# Escherichia coli gsiB – Glutathione-binding protein GsiB

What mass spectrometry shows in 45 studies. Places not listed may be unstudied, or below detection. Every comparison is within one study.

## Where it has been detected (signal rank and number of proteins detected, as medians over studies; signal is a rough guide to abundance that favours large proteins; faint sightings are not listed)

* cultured cells (Escherichia coli with Escherichia phage hildybeyeler); no. 710 of 2400 (1 study)
* adhered cells; no. 510 of 950 (1 study)
* cultured cells; no. 840 of 1900 (39 studies, middle half 560 to 970)
* biofilm; no. 1000 of 2100 (2 studies, 1000 to 1100)
* cultured cells (Escherichia coli with Piromyces finnis); no. 940 of 1600 (1 study)

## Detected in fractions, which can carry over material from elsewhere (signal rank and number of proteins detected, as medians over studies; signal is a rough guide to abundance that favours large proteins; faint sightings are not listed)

* cultured cells, insoluble fraction; no. 380 of 2100 (1 study)
* cultured cells, soluble fraction; no. 620 of 2100 (1 study)

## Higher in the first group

* early stationary phase vs exponential phase — Escherichia coli K-12 DH5α cells grown in M9LB medium — 1.5× (n=3)
* sdsR deletion vs wild type — Escherichia coli K-12 MG1655 cells grown in Gutnick minimal medium and nitrogen-starved for 24 h — 1.4× (n=3)
* 5x rnpA49 amplification vs rnpA49 parent, both at 30 C — Escherichia coli K-12 MG1655 cultures — 1.3× (n=2)
* tolC ybjP double deletion vs wild type, exponential phase — Escherichia coli BW25113 cells grown in Mueller Hinton broth, exponential phase — 1.5× (n=3)

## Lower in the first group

* periplasmic hGH production (Hbp signal peptide) vs empty vector — Escherichia coli W3110 Δrha cells carrying a rhamnose-inducible expression vector, grown in LB — 2.6× (n=3)
* periplasmic hGH production (OmpA signal peptide) vs empty vector — Escherichia coli W3110 Δrha cells carrying a rhamnose-inducible expression vector, grown in LB — 4.8× (n=3)
* fur ryhB double deletion vs wild type, anaerobic growth — uropathogenic Escherichia coli CFT073 cells grown in MOPS glucose minimal medium — 1.8× (n=3)
* aerobic vs anaerobic growth, wild type — Escherichia coli K-12 MG1655 cells grown in MOPS glucose minimal medium — 1.7× (n=3)
* 90 min outgrowth vs stationary phase (0 min) — Escherichia coli K-12 cells growing in LB — 4.3× (n=2)
* evolved K4Me1 vs K4e parental strain, during mevalonate production — engineered formatotrophic Escherichia coli K4 strains carrying the mevalonate pathway plasmid — 2.5× (n=4)
* evolved K4Me2 vs K4e parental strain, during mevalonate production — engineered formatotrophic Escherichia coli K4 strains carrying the mevalonate pathway plasmid — 1.8× (n=4)
* glucose plus casamino acids vs glucose only, wild type — Escherichia coli BW25113 cells grown in M9 minimal medium — 2.3× (n=3)
* glucose plus casamino acids vs glucose only, argR deletion — Escherichia coli BW25113 cells grown in M9 minimal medium — 2.5× (n=3)
* glucose plus casamino acids vs glucose only, strain LY177 — Escherichia coli cells grown in M9 minimal medium — 2.4× (n=3)